Protein DMR6-LIKE OXYGENASE 1 (DLO1) in Arabidopsis thaliana [Q9ZSA8]

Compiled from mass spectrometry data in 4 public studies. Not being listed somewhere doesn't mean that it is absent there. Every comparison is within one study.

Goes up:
* leaves of mature rosette of Arabidopsis thaliana; ciaf1-1 mutant vs wild type Col-0: 2-fold (n=2)
* leaves of 28-day-old Arabidopsis thaliana plants; pNHP1 line vs wild type: 14-fold (n=3)
* leaves of 28-day-old Arabidopsis thaliana plants; pNHP2 line vs wild type: 28-fold (n=3)
* 12-day-old Arabidopsis thaliana seedlings; snap33-1 mutant vs wild type: 9.3-fold (n=3)
* Arabidopsis thaliana plants; nitrogen starvation vs control with nitrogen, in atg8 nine-gene mutant: quantified only in atg8 N starvation (n=4)

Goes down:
* Arabidopsis thaliana plants; nitrogen starvation vs control with nitrogen, in atg5 knockout: 2.6-fold (n=4)